Cytochrome c oxidase subunit (COX6A1), Gallus gallus

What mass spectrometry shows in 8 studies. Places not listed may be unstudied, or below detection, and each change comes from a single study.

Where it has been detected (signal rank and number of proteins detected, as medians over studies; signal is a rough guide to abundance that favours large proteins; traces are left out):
liver | rank 230 of 3300 (2 studies, 160 to 300)
brain | rank 560 of 6300 (1 study)
midbrain | rank 690 of 5800 (1 study)
chondrogenic micromass culture | rank 950 of 5900 (1 study)
DT40 cells | rank 1100 of 5100 (2 studies, 670 to 1600)
skeletal muscle | rank 520 of 1000 (1 study)

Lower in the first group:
chondrogenic micromass cultures from chicken embryonic limb bud chondroprogenitor cells | day 15 vs day 1 of chondrogenic culture | 14-fold (n=3)
chondrogenic micromass cultures from chicken embryonic limb bud chondroprogenitor cells | day 6 vs day 1 of chondrogenic culture | 6.5-fold (n=3)

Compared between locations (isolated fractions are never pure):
Gallus gallus embryo cells | migrasomes (trypsin) vs cell body | 2.2-fold higher (n=2)